**Type III pantothenate kinase (coaX), Helicobacter pylori**

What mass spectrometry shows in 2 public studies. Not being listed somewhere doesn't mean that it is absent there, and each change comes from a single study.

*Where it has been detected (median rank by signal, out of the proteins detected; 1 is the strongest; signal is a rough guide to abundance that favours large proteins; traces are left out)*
- cultured cells | #1500 of 2800 (1 study)

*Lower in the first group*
- shaving supernatant of live Helicobacter pylori strain J99 cells; trypsin shaving vs no trypsin, 10 min, unfixed cells: 1.8-fold (n=4)
- shaving supernatant of live Helicobacter pylori strain J99 cells; trypsin shaving vs no trypsin, 20 min, unfixed cells: 2.1-fold (n=4)